**Bordetella pertussis bopB (Putative outer protein B OS)**

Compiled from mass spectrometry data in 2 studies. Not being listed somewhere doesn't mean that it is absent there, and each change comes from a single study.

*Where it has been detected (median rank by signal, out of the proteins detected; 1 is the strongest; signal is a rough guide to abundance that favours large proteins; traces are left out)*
  cultured cells	no. 530 of 1400 (1 study)

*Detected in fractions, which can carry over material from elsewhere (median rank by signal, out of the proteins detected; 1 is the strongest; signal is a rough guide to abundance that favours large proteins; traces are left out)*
  cultured cells, culture medium	no. 68 of 710 (1 study)

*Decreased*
  JN1 rplN 5'-UTR mutant vs wild type [Bordetella pertussis Tohama I bacterial cells grown in Stainer-Scholte medium]: quantified only in Wild type (n=3)
  JN1 rplN 5'-UTR mutant vs wild type [TCA-precipitated culture supernatant of Bordetella pertussis Tohama I grown in Stainer-Scholte medium]: quantified only in Wild type (n=3)
  50 mM MgSO4 modulating conditions vs non-modulating conditions, in wild type [Bordetella pertussis Tohama I cells grown in Stainer-Scholte medium]: 4.1-fold (n=5)